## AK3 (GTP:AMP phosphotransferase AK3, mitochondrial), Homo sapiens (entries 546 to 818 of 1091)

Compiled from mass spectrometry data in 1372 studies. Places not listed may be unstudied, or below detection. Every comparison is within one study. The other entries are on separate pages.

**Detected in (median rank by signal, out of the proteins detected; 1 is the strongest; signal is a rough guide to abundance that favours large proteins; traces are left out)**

- T cells | no. 1300 of 3700 (5 studies, 1200 to 2100)
- activated CD4+ T cells | no. 1300 of 3400 (1 study)
- HL-60 cells | no. 1600 of 5700 (3 studies, 1500 to 3900)
- HT-29 cells | no. 1800 of 7100 (6 studies, 740 to 2500)
- prostate cancer cells | no. 1800 of 7100 (3 studies, 230 to 2000)
- HMEC-1 cells | no. 1200 of 3300 (1 study)
- HCT116 cells | no. 1600 of 5400 (31 studies, middle half 1200 to 2000)
- lymph node | no. 970 of 2000 (1 study)
- KURAMOCHI cells | no. 1500 of 5100 (1 study)
- K562 cells | no. 1700 of 6000 (22 studies, middle half 1200 to 2500)
- OVCAR-8 cells | no. 1700 of 6300 (2 studies, 1400 to 2100)
- JJN-3 cells | no. 2000 of 8400 (1 study)
- embryoid bodies | no. 1800 of 7200 (1 study)
- pancreatic stellate cells | no. 1100 of 2800 (2 studies, 670 to 1600)
- SH-SY5Y cells | no. 1900 of 7500 (13 studies, middle half 1200 to 2400)
- thrombus | no. 920 of 1800 (2 studies, 640 to 1200)
- anus | no. 1100 of 2600 (1 study)
- 1321N1 cells | no. 2300 of 11000 (1 study)
- SK-MEL-2 cells | no. 1800 of 6600 (1 study)
- THP-1 cells (Homo sapiens with Mycobacterium marinum) | no. 1200 of 3100 (1 study)
- RKO cells | no. 1700 of 5900 (7 studies, 1200 to 2900)
- SUM159PT cells | no. 1600 of 5600 (6 studies, 800 to 3700)
- SK-BR-3 cells | no. 1600 of 5600 (1 study)
- bone marrow reticulocytes | no. 920 of 1700 (1 study)
- air-liquid interface bronchial epithelial cultures (Homo sapiens with Rhinovirus C) | no. 970 of 1900 (1 study)
- carotid atherosclerotic plaque | no. 1200 of 3000 (2 studies, 1000 to 1400)
- monocyte-derived mature dendritic cells (Homo sapiens with Human alphaherpesvirus 1) | no. 1400 of 3900 (1 study)
- MUTZ-3 cells | no. 1400 of 4200 (1 study)
- seminal vesicle | no. 960 of 1800 (1 study)
- NALM-6 cells | no. 2000 of 8100 (1 study)
- H4 neuroglioma cells | no. 1300 of 3500 (1 study)
- lung microvascular endothelial cells | no. 1500 of 4600 (1 study)
- cardiac fibroblasts | no. 1300 of 3200 (2 studies, 1200 to 1400)
- AMO-1 cells | no. 1400 of 3900 (2 studies)
- intrahepatic cholangiocarcinoma cell lines | no. 1200 of 2700 (1 study)
- MNT-1 cells | no. 1700 of 5800 (2 studies, 1100 to 2300)
- dermal microvascular endothelial cells | no. 1800 of 6700 (2 studies, 800 to 2900)
- THP-1 cells (Homo sapiens with Semliki Forest virus) | no. 1600 of 4900 (1 study)
- A549-ACE2 cells (Homo sapiens with Severe acute respiratory syndrome coronavirus 2) | no. 1700 of 5700 (3 studies, 650 to 2800)
- brainstem organoids | no. 1200 of 3000 (1 study)
- monocyte-derived mature dendritic cells (Homo sapiens with Human alphaherpesvirus 2) | no. 1400 of 3900 (1 study)
- neural stem cell spheroids | no. 1200 of 2600 (1 study)
- CuFi-5 cells | no. 1400 of 3700 (1 study)
- HCA2 fibroblasts | no. 1000 of 2000 (1 study)
- U2OS cells | no. 1800 of 5900 (16 studies, middle half 1300 to 2200)
- stratum corneum | no. 1400 of 3500 (1 study)
- femoral artery | no. 1400 of 3600 (1 study)
- RH36 cells | no. 1500 of 4300 (1 study)
- A549-ACE2 cells | no. 1700 of 5700 (3 studies, 600 to 2900)
- LGG275 astrocytoma cells | no. 1700 of 5300 (1 study)
- N/TERT keratinocytes | no. 1600 of 4700 (1 study)
- SK-MEL-28 cells | no. 1900 of 7000 (2 studies, 1900 to 2000)
- bone marrow stromal cells | no. 1200 of 2800 (2 studies, 710 to 1800)
- conventional CD4+ T cells | no. 1300 of 3000 (1 study)
- dermal interstitial fluid | no. 840 of 1300 (1 study)
- tonsil | no. 1400 of 3600 (2 studies, 1300 to 1600)
- iPSC-derived cortical neurons | no. 1700 of 5500 (2 studies, 1200 to 2300)
- MDA-MB-231 cells | no. 1600 of 4900 (28 studies, middle half 1500 to 1900)
- SW48 cells | no. 1400 of 3400 (1 study)
- JeKo-1 cells | no. 1800 of 5500 (1 study)
- pancreatic cancer cells | no. 1900 of 6300 (3 studies, 390 to 3400)
- SEM cells | no. 2100 of 8100 (1 study)
- Hs 766T cells | no. 1200 of 2400 (2 studies, 970 to 1400)
- monocyte-derived mature dendritic cells | no. 1500 of 3900 (1 study)
- ES-2 cells | no. 1700 of 4800 (1 study)
- 22Rv1 cells | no. 1700 of 5200 (7 studies, 490 to 3500)
- mature monocyte-derived dendritic cells (Homo sapiens with human herpesvirus 1) | no. 1500 of 3800 (1 study)
- pancreatic cancer cell lines | no. 1400 of 3500 (1 study)
- HEK293A cells | no. 1600 of 4400 (1 study)
- AsPC-1 cells | no. 1600 of 4600 (2 studies)
- MKN cells | no. 1100 of 2200 (1 study)
- bile duct | no. 1600 of 4600 (1 study)
- mature monocyte-derived dendritic cells (Homo sapiens with human herpesvirus 2) | no. 1500 of 3800 (1 study)
- LOUCY cells | no. 1500 of 3600 (1 study)
- SNU-387 cells | no. 1900 of 6300 (2 studies, 700 to 3200)
- Caco-2 cells | no. 2000 of 6800 (3 studies, 1600 to 2600)
- HEK293 Flp-In cells | no. 2200 of 8400 (1 study)
- colon cancer cells | no. 1900 of 6100 (1 study)
- RPTEC/TERT1 cells | no. 1400 of 3300 (2 studies, 1100 to 1700)
- U937 cells | no. 1800 of 5400 (6 studies, 730 to 2700)
- A549-ACE2 cells (Homo sapiens with Severe acute respiratory syndrome-related coronavirus) | no. 1900 of 5700 (1 study)
- MCF7-TR cells | no. 880 of 1300 (1 study)
- H1944 cells | no. 1300 of 2700 (1 study)
- myoblasts | no. 1300 of 2700 (2 studies, 1100 to 1500)
- bronchoalveolar lavage fluid | no. 1700 of 4600 (1 study)
- SW480 and SW620 cells | no. 1500 of 3700 (1 study)
- peripheral blood leukocytes | no. 1600 of 4100 (1 study)
- BeWo b30 cells | no. 1600 of 4000 (1 study)
- T47D cells | no. 1600 of 4300 (8 studies, middle half 1300 to 1800)
- JSQ-3 cells | no. 1400 of 3300 (1 study)
- SeAx cells | no. 1500 of 3500 (1 study)
- Ramos cells | no. 1900 of 5500 (4 studies, 1300 to 2200)
- trophectoderm stem cells | no. 1400 of 3000 (1 study)
- CHLA-266 cells | no. 1300 of 2700 (1 study)
- HK-2 cells | no. 1700 of 4600 (2 studies, 340 to 3100)
- KBM-7 cells | no. 2200 of 7500 (1 study)
- HPNE cells | no. 1800 of 4900 (1 study)
- HFF-1 cells (Homo sapiens with Monkeypox virus) | no. 1400 of 3000 (1 study)
- NCI-H2030 cells | no. 2000 of 6200 (1 study)
- monocytes | no. 1400 of 3000 (3 studies, 1400 to 1600)
- myoblasts (Homo sapiens with Zika virus) | no. 1500 of 3300 (1 study)
- NCI-H23 cells | no. 2000 of 6100 (2 studies, 1700 to 2300)
- Capan-2 cells | no. 1300 of 2400 (3 studies, 860 to 1500)
- induced pluripotent stem cells | no. 2200 of 7300 (17 studies, middle half 1800 to 2500)
- ascending colon | no. 1200 of 2300 (1 study)
- cortical neurons | no. 1200 of 2200 (1 study)
- olfactory mucosa | no. 1500 of 3300 (1 study)
- Jurkat cells | no. 2100 of 6300 (16 studies, middle half 1400 to 2500)
- BT12 cells | no. 1300 of 2400 (1 study)
- lymphoblastoid cells | no. 1600 of 3600 (2 studies, 1500 to 1600)
- OMM2.3 cells | no. 1500 of 3300 (1 study)
- JHOC-5 cells | no. 2200 of 6900 (2 studies, 1600 to 2700)
- blastocyst | no. 2000 of 5800 (1 study)
- A-498 cells | no. 2300 of 7400 (1 study)
- amnion | no. 1200 of 2100 (1 study)
- HMC3 cells | no. 2400 of 8100 (2 studies, 2000 to 2800)
- monocytes (Homo sapiens with Zika virus) | no. 1400 of 2800 (1 study)
- AC16 cells | no. 2200 of 6500 (2 studies, 1600 to 2800)
- mature monocyte-derived dendritic cells | no. 1700 of 3800 (1 study)
- germinal vesicle oocytes | no. 2100 of 6000 (1 study)
- 2-cell embryo | no. 2100 of 6100 (1 study)
- sputum | no. 1400 of 2600 (1 study)
- CHME3 cells | no. 1700 of 3800 (1 study)
- blood neutrophils | no. 1700 of 3900 (8 studies, middle half 850 to 1900)
- outer annulus fibrosus | no. 1100 of 1500 (1 study)
- D283 Med cells | no. 2700 of 9600 (1 study)
- neuroepithelial stem cells | no. 1500 of 3200 (1 study)
- 2102Ep cells | no. 1500 of 3200 (1 study)
- HEK293T cells | no. 2000 of 5600 (37 studies, middle half 1500 to 2500)
- GAMG cells | no. 2300 of 7000 (2 studies, 1900 to 2700)
- HFFF-TERT fibroblasts | no. 2300 of 6900 (2 studies, 2100 to 2400)
- mural thrombus | no. 1100 of 1700 (1 study)
- SK-MEL-147 cells | no. 2500 of 8000 (1 study)
- sonicate fluid | no. 1500 of 2700 (1 study)
- exocrine pancreas parenchyma | no. 1400 of 2500 (1 study)
- OCI-AML3 cells | no. 2000 of 5200 (2 studies, 1700 to 2400)
- stem cell-derived cerebral organoids | no. 2100 of 5600 (1 study)
- GP2d cells | no. 2200 of 6200 (1 study)
- MIA PaCa-2 cells | no. 2100 of 5600 (10 studies, middle half 1700 to 2300)
- T-REx-293 cells | no. 2400 of 7100 (2 studies, 1900 to 2800)
- spleen | no. 1600 of 3200 (1 study)
- SUIT-2 cells | no. 1400 of 2500 (1 study)
- Expi293F cells | no. 1700 of 3400 (1 study)
- 451Lu cells | no. 1800 of 4000 (1 study)
- pluripotent stem cells | no. 2100 of 5600 (1 study)
- HFFF-TERT fibroblasts (Homo sapiens with Vaccinia virus) | no. 2400 of 6900 (2 studies, 2200 to 2600)
- KM12 cells | no. 2100 of 5500 (2 studies, 620 to 3600)
- gingival crevicular fluid (Homo sapiens with microbial community) | no. 1400 of 2500 (1 study)
- HGEK-16 gingival keratinocytes (Homo sapiens with Aggregatibacter aphrophilus with Aggregatibacter actinomycetemcomitans) | no. 1700 of 3300 (1 study)
- HMy2.C1R cells | no. 2500 of 7700 (1 study)
- CD8+ T cells | no. 1500 of 2600 (3 studies, 1100 to 1600)
- hematopoietic stem cells | no. 1700 of 3500 (1 study)
- HGEK-16 gingival keratinocytes (Homo sapiens with Aggregatibacter aphrophilus) | no. 1700 of 3300 (1 study)
- RD cells | no. 2500 of 7700 (2 studies, 2400 to 2700)
- OVSAHO cells | no. 2000 of 5000 (1 study)
- HBEC3-KT cells | no. 2000 of 4600 (1 study)
- ERα-CALUX cells | no. 2000 of 4700 (1 study)
- A1847 cells | no. 1900 of 4400 (1 study)
- SK-HEP-1 cells | no. 1800 of 3600 (1 study)
- MDA-MB-415 cells | no. 1900 of 4000 (1 study)
- KYSE-270 cells | no. 2700 of 8300 (1 study)
- ventricular zone | no. 1500 of 2600 (1 study)
- HGEK-16 gingival keratinocytes | no. 1600 of 3100 (1 study)
- HaCaT cells (Homo sapiens with Human alphaherpesvirus 1) | no. 2200 of 5800 (1 study)
- LM2 cells | no. 2500 of 7400 (1 study)
- IMR-32 cells | no. 1700 of 3200 (1 study)
- decidua | no. 1300 of 1900 (1 study)
- H1975 cells | no. 1600 of 3000 (1 study)
- imBMEP-A cells | no. 1800 of 3500 (1 study)
- pleura | no. 2300 of 5500 (1 study)
- sperm | no. 2100 of 5000 (3 studies, 1300 to 4100)
- fibroblasts (Homo sapiens with Murine respirovirus) | no. 2600 of 7300 (1 study)
- dental plaque (microbial community with Homo sapiens) | no. 1500 of 2500 (1 study)
- Huh7 xenograft tumor (Homo sapiens with Mus musculus) | no. 2000 of 4400 (1 study)
- PL-21 cells | no. 2300 of 5700 (1 study)
- BT-474 cells | no. 2400 of 5800 (4 studies, 1900 to 3400)
- SupT1 cells | no. 1500 of 2300 (1 study)
- SCC61 cells | no. 1800 of 3300 (1 study)
- HT-1080 cells | no. 2200 of 5000 (5 studies, 1400 to 2700)
- HGEK-16 gingival keratinocytes (Homo sapiens with Aggregatibacter actinomycetemcomitans) | no. 1800 of 3300 (1 study)
- PANC-1 cells | no. 2700 of 7200 (4 studies, 2000 to 3400)
- UM-UC-3 cells | no. 2000 of 4100 (2 studies, 1100 to 2900)
- MAST109 cells | no. 2900 of 8700 (1 study)
- MDA-MB-231-LM2 cells | no. 2400 of 5600 (1 study)
- SK-OV-3 cells | no. 2100 of 4400 (4 studies, 1500 to 2400)
- Mast97 cells | no. 3000 of 8700 (1 study)
- MOLT-4 cells | no. 2400 of 5600 (2 studies, 1600 to 3100)
- Flp-In 293 cells | no. 2800 of 7700 (1 study)
- Caki-1 cells | no. 1500 of 2200 (1 study)
- BxPC-3 cells | no. 1600 of 2400 (1 study)
- HSB-2 cells | no. 1900 of 3300 (1 study)
- pancreatic tumor epithelium | no. 1800 of 3200 (1 study)
- cortical plate | no. 1700 of 2600 (1 study)
- HFF cells infected with parasites (Toxoplasma gondii with Homo sapiens) | no. 2100 of 4000 (1 study)
- Huh-7 Lunet cells | no. 1700 of 2700 (1 study)
- low-density neutrophils | no. 1900 of 3200 (1 study)
- PNT1A cells | no. 2400 of 5300 (1 study)
- metastatic pancreatic ductal adenocarcinoma tumor | no. 2800 of 7000 (1 study)
- RC-K8 cells | no. 2900 of 7800 (1 study)
- HSC-6 cells | no. 1900 of 3200 (1 study)
- HEK293T cells (Homo sapiens with Severe acute respiratory syndrome coronavirus 2) | no. 2400 of 5200 (1 study)
- bone marrow mesenchymal progenitor cells | no. 2000 of 3500 (1 study)
- HFFF-TERT fibroblasts (Homo sapiens with human cytomegalovirus) | no. 2600 of 5800 (1 study)
- MOLT-16 cells | no. 2000 of 3400 (1 study)
- PEER cells | no. 2000 of 3400 (1 study)
- iPS cells | no. 2300 of 4300 (3 studies, 1500 to 2500)
- fibroblasts (Homo sapiens with human cytomegalovirus) | no. 2800 of 6600 (1 study)
- KCNR cells | no. 3200 of 8700 (1 study)
- MDA-MB-468 cells | no. 2700 of 6200 (4 studies, 2300 to 4400)
- SK-MEL-239 cells | no. 2400 of 4700 (1 study)
- UPMM2 cells | no. 1900 of 3000 (1 study)
- iPSC-derived cardiomyocyte differentiation culture | no. 2300 of 4400 (1 study)
- intracellular in epithelial cells (Pseudomonas aeruginosa with Homo sapiens) | no. 2300 of 4200 (1 study)
- H9 embryonic stem cells | no. 2400 of 4600 (1 study)
- PLB-985 cells | no. 2800 of 5900 (1 study)
- mammary epithelial and breast cancer cell lines | no. 2400 of 4300 (1 study)
- UPMM3 cells | no. 2100 of 3200 (1 study)
- Patu-T cells | no. 1900 of 2800 (1 study)
- OMM2.5 cells | no. 2100 of 3400 (1 study)
- A375 cells | no. 2800 of 6000 (12 studies, middle half 2300 to 3100)
- SCC-25 cells | no. 2100 of 3300 (1 study)
- H4 cells | no. 2600 of 5100 (1 study)
- ALL-SIL cells | no. 2100 of 3300 (1 study)
- H226 cells | no. 2100 of 3100 (1 study)
- LN-229 cells | no. 2000 of 2900 (1 study)
- adipose-derived stem cells | no. 2100 of 3100 (1 study)
- EBC-1 cells | no. 2700 of 5000 (2 studies, 1900 to 3500)
- SKOV3-IP1 cells | no. 3000 of 6300 (1 study)
- CaOV3 cells | no. 2700 of 5000 (1 study)
- NBL-S cells | no. 2400 of 3900 (1 study)
- LM3 cells | no. 2800 of 5300 (1 study)
- ACHN cells | no. 2300 of 3400 (1 study)
- OE33 cells | no. 2700 of 4600 (2 studies, 2000 to 3300)
- trophectoderm-like cells | no. 3700 of 8600 (1 study)
- mammary xenograft tumor (Homo sapiens with Mus musculus) | no. 3600 of 8100 (1 study)
- COR-L24 cells | no. 3700 of 8500 (1 study)
- NCI-H1975 cells | no. 3800 of 7900 (1 study)
- SCC13 cells | no. 2800 of 4400 (1 study)
- MFM223 and MDA-MB-231 cells | no. 3700 of 6900 (1 study)
- cultured breast cell line | no. 4000 of 6900 (1 study)
- A375R cells | no. 3700 of 5600 (1 study)
- HUVEC-CS cells | no. 3800 of 5900 (1 study)
- OECM-1 cells | no. 4100 of 6700 (1 study)

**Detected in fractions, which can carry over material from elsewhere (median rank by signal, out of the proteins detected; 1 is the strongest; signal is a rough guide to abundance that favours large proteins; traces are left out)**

- stomach, ultrafiltrate fraction (<10 kDa) | no. 57 of 410 (1 study)
- umbilical vein endothelial cells, mitochondria (Homo sapiens with Acinetobacter baumannii) | no. 170 of 2600 (1 study)
- umbilical vein endothelial cells, mitochondria | no. 230 of 2900 (1 study)
- fibroblasts, mitochondria-enriched membranes | no. 280 of 3100 (1 study)
- MCF7 cells, membrane and organelle fraction | no. 230 of 1800 (1 study)
- liver, low-speed pellet | no. 320 of 3600 (1 study)
- engineered vascular tissue, soluble extract | no. 480 of 8100 (1 study)
- U2OS cells, mitochondrial membranes | no. 340 of 3600 (1 study)
- U2OS cells, mitochondria-enriched membranes | no. 350 of 3900 (1 study)
- spinal cord, synaptoneurosomes | no. 440 of 5500 (1 study)
- fibroblasts, mitochondria | no. 280 of 2300 (1 study)
- liver, RIPA-insoluble fraction | no. 240 of 1600 (1 study)
- skeletal muscle, mitochondria-enriched fraction | no. 210 of 1100 (1 study)
- SH-SY5Y cells, mitochondria | no. 340 of 3000 (1 study)
- HCT116 cells, mitochondria | no. 200 of 1000 (1 study)
- HEK293 cells, mitochondria | no. 370 of 3100 (6 studies, 260 to 660)
- substantia nigra, synaptosomes | no. 220 of 1100 (1 study)
- glomerulus, cellular fraction | no. 330 of 2300 (1 study)
- stomach, ultrafiltrate below 10 kDa | no. 290 of 1700 (1 study)
- HEK293T cells, mitochondria | no. 390 of 2800 (3 studies, 390 to 570)
- liver, RIPA-soluble fraction | no. 370 of 2200 (1 study)
- engineered vascular tissue, ECM-enriched extract (guanidine) | no. 710 of 7800 (1 study)
- HD-MB03 cells, nucleus | no. 380 of 2200 (1 study)
- MCF7 cells, nucleus | no. 270 of 980 (1 study)
- cerebral cortex, synaptoneurosomes | no. 630 of 5400 (1 study)
- adipocytes, culture medium | no. 360 of 1600 (1 study)
- white matter, extracellular vesicles | no. 540 of 3500 (1 study)
- kidney tubulointerstitium, cellular fraction | no. 410 of 2000 (1 study)
- induced pluripotent stem cells, mitochondria-enriched membranes | no. 560 of 3300 (1 study)
- blood plasma, extracellular vesicles | no. 510 of 2700 (2 studies, 310 to 700)